dsg1 – Desmoglein 1, Xenopus tropicalis

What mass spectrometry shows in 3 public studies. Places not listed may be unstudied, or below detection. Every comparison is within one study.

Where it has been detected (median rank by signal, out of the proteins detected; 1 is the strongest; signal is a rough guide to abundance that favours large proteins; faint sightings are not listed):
toe tip with claw [#14 of 2100 (1 study)]
stratum corneum [#11 of 290 (1 study)]
toe tip [#100 of 2300 (1 study)]
back skin [#240 of 2100 (1 study)]

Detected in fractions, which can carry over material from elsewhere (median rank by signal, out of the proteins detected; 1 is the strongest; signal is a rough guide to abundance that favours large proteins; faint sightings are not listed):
skin, stratum corneum [#50 of 1200 (1 study)]

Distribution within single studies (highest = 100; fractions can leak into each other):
toe tip with claw 100, toe tip 11, back skin 4

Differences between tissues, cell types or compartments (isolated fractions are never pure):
Xenopus tropicalis | clawed inner toe tips vs back skin | 23-fold higher (n=3)